## Arabidopsis thaliana Protein DETOXIFICATION 19 (DTX19)

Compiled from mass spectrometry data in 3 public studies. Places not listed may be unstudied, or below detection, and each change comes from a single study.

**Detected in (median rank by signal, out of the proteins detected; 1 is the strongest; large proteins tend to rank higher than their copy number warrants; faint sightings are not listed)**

seed: #4800 of 7800 (1 study)

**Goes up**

lon1-1 mutant vs wild type Col-0, in 8-day-old dark-grown seedlings of Arabidopsis thaliana: 2.4-fold (n=3)

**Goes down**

imbibed (48 h) vs freshly harvested seeds, polysomal fraction, in seeds of Arabidopsis thaliana accession Col-0: 5.2-fold (n=3)